Succinate dehydrogenase iron-sulfur protein (BT_3055) in Bacteroides thetaiotaomicron [Q8A399]

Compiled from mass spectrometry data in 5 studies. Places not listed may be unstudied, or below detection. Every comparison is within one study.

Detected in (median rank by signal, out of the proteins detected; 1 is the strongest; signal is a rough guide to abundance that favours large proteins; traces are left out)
  cultured cells: no. 110 of 1900 (4 studies, 84 to 330)
  cultured cells (Bacteroides thetaiotaomicron with Agathobacter rectalis): no. 110 of 2000 (1 study)

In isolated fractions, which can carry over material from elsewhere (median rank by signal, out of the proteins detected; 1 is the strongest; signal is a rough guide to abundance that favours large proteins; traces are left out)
  cultured cells, membranes: no. 23 of 3200 (1 study)